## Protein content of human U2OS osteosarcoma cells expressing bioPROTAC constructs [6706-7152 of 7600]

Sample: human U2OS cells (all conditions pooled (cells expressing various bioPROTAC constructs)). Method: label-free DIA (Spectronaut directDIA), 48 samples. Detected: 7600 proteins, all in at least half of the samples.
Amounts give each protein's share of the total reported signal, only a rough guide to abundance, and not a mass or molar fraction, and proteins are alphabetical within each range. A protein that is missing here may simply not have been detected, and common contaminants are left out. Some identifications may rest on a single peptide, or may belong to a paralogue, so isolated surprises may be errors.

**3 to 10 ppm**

• ABHD4
• ACOT11
• ACOT4
• ADAM15
• AKAP11
• ALKBH2
• ANAPC13
• ANTXR1
• APPBP2
• ARL13B
• ARL14EP
• ARSB
• ASAP3
• ATP11B
• ATPAF2
• AUTS2
• BCOR
• BDH1
• BICC1
• BLTP3B
• BMP2K
• BPHL
• BRF1
• C1orf122
• C1orf159
• C1orf43
• C6orf47
• CACNB3
• CAPN15
• CASP2
• CCDC32
• CCM2
• CCND3
• CCSER2
• CGAS
• CHD6
• CLOCK
• COL9A2
• CP
• CPEB4
• CRADD
• CTF1
• DAB2IP
• DCLK1
• DCTN6
• DHDDS
• DKK3
• EIF2AK3
• ENDOV
• ENTPD6
• EOGT
• EPC1
• ERCC5
• ERRFI1
• EVI5
• EXOG
• FAM200C
• FAM221A
• FBXO9
• FCGRT
• FCSK
• GAGE12B/GAGE12H/GAGE12J/…
• GJC1
• GRM5
• HDAC8
• HMBOX1
• HMGXB4
• IFT46
• IGSF3
• IMPACT
• IP6K1
• IPMK
• IQSEC1
• JAM2
• KCTD20
• KIAA0513
• KLF5
• KLHDC3
• KLHDC4
• KLHL25
• KPTN
• LAMTOR4
• LAMTOR5
• LAYN
• LMBRD1
• MANBAL
• MAPK11
• MBNL2
• MCUB
• METTL6
• METTL8
• MLH3
• MMP3
• MMS22L
• MRPL52
• MSI1
• MTFR1L
• MTIF3
• MVB12A
• NADK
• NAGLU
• NCOA1
• NFATC4
• NFIL3
• NPHP3
• OSGIN1
• PARP9
• PARS2
• PBLD
• PCDHB8
• PCOLCE
• PDSS1
• PGS1
• PHF1
• PHF2
• PHYH
• PIBF1
• PLD2
• PLEKHA2
• PMS2CL
• POFUT2
• POT1
• PPP1R37
• PPP2R3C
• PRKD1
• PRR5L
• RAB6D
• RARA
• RBKS
• RBM33
• RFLNB
• RHBDF2
• RHOC
• RNF111
• RNF149
• RNF7
• RUSC1
• SAGE1
• SASH1
• SBF2
• SECISBP2
• SEMA3C
• SETD1B
• SH3RF3
• SIRT3
• SLC35F2
• SLC38A9
• SMYD4
• SNX13
• SNX21
• SP110
• SPOP
• SSH1
• STK11
• SYTL1
• SYTL2
• TACC2
• TBC1D20
• TICAM1
• TMEM177
• TMEM256
• TNFAIP1
• TNS2
• TPRG1L
• TRPS1
• TTC28
• TXNDC15
• UEVLD
• VGLL4
• VPS50
• XRCC3
• ZFYVE9
• ZKSCAN1
• ZNF385A
• ZNF496
• ZNF511
• ZNF618
• ZNF629
• ZNF644
• ZSCAN31
• ZSWIM8
• ZYG11B

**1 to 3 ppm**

• ABCB8
• ABCD4
• ABCG2
• ADCK5
• ADGRL1
• ALAS1
• AMZ2
• ANKRD39
• ARHGEF28
• ARID4A
• ARL6
• ARSA
• ASB6
• ASNSD1
• ATF7IP
• ATG2A
• ATP13A2
• ATP13A3
• ATP6V0A2
• ATXN7
• BCL11B
• BCORL1
• BLOC1S2
• BMAL1
• BRCA2
• C11orf96
• C3orf38
• CBX4
• CCND1
• CCP110
• CD34
• CDA
• CDK17
• CDKN2B
• CEP152
• CEP95
• CHPT1
• CLCN7
• CLIP4
• CLMN
• CLSTN1
• CLTCL1
• COL13A1
• CPM
• CPNE4
• CRBN
• CTPS2
• CYHR1
• DDIT3
• DDR2
• DEF8
• DGKD
• DGLUCY
• DHRS1
• DHRS7B
• DHX32
• DIP2A
• DMXL2
• DNAJC15
• DNAJC16
• DNMT3B
• DTWD2
• E2F7
• ECHDC3
• EEPD1
• EML1
• ENDOG
• ENOSF1
• FBXO45
• FERRY3
• FKRP
• FOXC1
• FRS2
• GALNT6
• GAS2L3
• GID4
• GJA1
• GOLT1B
• GPAM
• GPATCH2
• GPR176
• GSTT2/GSTT2B
• GTPBP6
• HAUS2
• HCFC2
• HELB
• HIVEP2
• HOOK2
• HSP90AA2P
• HYLS1
• IGF2BP1
• ILDR2
• INPP5B
• INTS6L
• IQCB1
• ISG15
• ITFG2
• JCAD
• JDP2
• JRK
• KCNN4
• KLF3
• KMT2E
• KRT7
• KYAT1
• LAT2
• LEF1
• LIN28B
• LRP6
• LYRM2
• LZTR1
• LZTS3
• MAP2K5
• MEF2A
• METTL18
• MIB2
• MKRN3
• MLKL
• MMGT1
• MMP2
• MORN2
• MRPL30
• MSL2
• MT-CYB
• MT-ND1
• MTFR2
• MTRF1
• NABP2
• NACC2
• NBEAL1
• NEURL4
• NFRKB
• NHSL2
• NME4
• NPHP4
• NPY2R
• NUAK1
• OGG1
• OSCP1
• OSER1
• PABIR1
• PCGF5
• PDCD7
• PDZD8
• PHLDA2
• PIP4P2
• PITPNM1
• PLEKHA1
• PLEKHA8P1/PLEKHA8
• PNKD
• PNMA2
• POC5
• POLR2K
• PPCDC
• PPP2R5B
• PPRC1
• PRDM10
• PWWP2A
• PWWP3A
• R3HCC1
• RAB11FIP4
• RAB20
• RAB2B
• RAB30
• RAD54L2
• RALGAPB
• RALGPS2
• RBM18
• RBM48
• RC3H1
• RETREG2
• RGS12
• RHBDD2
• RHBDF1
• RNASEL
• RNF168
• RUNDC1
• RUNX3
• S100PBP
• SCAI
• SCD5
• SCEL
• SCYL3
• SDHAF2
• SEC22A
• SELENOT
• SEPSECS
• SEPTIN3
• SFMBT1
• SH2B1
• SH3GL2
• SHPRH
• SHQ1
• SLC12A9
• SLC19A2
• SLC2A6
• SLC5A6
• SMURF1
• SNAP25
• SNAPC2
• SORBS1
• SPIN2A/SPIN2B
• SPNS1
• SRGAP1
• STK40
• STMN3
• STXBP4
• SUCO
• SYT2
• TAF1C
• TANGO6
• TAPT1
• TCEAL1
• TCF3
• TDRKH
• THAP4
• THEM4
• TINAGL1
• TMED3
• TMEM120A
• TMEM129
• TMEM222
• TMEM35B
• TMEM38B
• TPGS1
• TPST1
• TRMT13
• TTC19
• TUBB4A
• TUBE1
• TYK2
• TYW3
• UBE2J2
• UBE2W
• UBXN2B
• ULK3
• UNC13B
• UNC93B1
• UQCR11
• USP46
• VPS37B
• WASHC2C
• WDR47
• WDR7
• WDR91
• WEE1
• WRAP73
• XPA
• YBX2
• YEATS2
• YIF1A
• YY1AP1
• ZBED1
• ZBTB40
• ZCRB1
• ZDBF2
• ZDHHC6
• ZFPM1
• ZNF239
• ZNF280D
• ZNF335
• ZNF395
• ZNF407
• ZNF697/ZNF774
• ZSCAN25